# Bos taurus AP1G1 AP-1 complex subunit gamma

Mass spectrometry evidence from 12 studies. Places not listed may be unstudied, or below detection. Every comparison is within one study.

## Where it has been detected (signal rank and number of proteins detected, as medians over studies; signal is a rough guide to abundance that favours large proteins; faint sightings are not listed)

- granulosa cells [rank 470 of 4100 (1 study)]
- kidney [rank 770 of 5200 (1 study)]
- rumen epithelium [rank 780 of 3000 (1 study)]
- anterior pituitary [rank 1100 of 3800 (1 study)]
- arcuate nucleus [rank 1200 of 4300 (1 study)]
- MDBK cells [rank 990 of 3100 (1 study)]
- MDBK cells (Bos taurus with Caprine alphaherpesvirus 1) [rank 1000 of 3100 (1 study)]
- submandibular gland [rank 1200 of 3100 (1 study)]
- peripheral blood lymphocytes [rank 1000 of 1900 (1 study)]
- milk somatic cells [rank 1000 of 1500 (1 study)]
- blastocyst [rank 1400 of 2300 (1 study)]
- sperm [rank 1700 of 2500 (1 study)]
- testis [rank 2600 of 4400 (1 study)]